Title: Candida albicans TBP1 TATA-box-binding protein

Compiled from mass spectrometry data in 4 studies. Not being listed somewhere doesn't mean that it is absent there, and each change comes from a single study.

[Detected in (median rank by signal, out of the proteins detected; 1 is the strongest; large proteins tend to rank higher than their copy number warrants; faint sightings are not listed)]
* cultured cells [no. 2300 of 3600 (3 studies, 1800 to 2400)]
* bone marrow-derived macrophages (Mus musculus with Candida albicans) [no. 6000 of 9300 (1 study)]

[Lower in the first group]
* Lee medium vs YNB minimal medium, in Candida albicans SC5314 cells: 3.4x (n=4)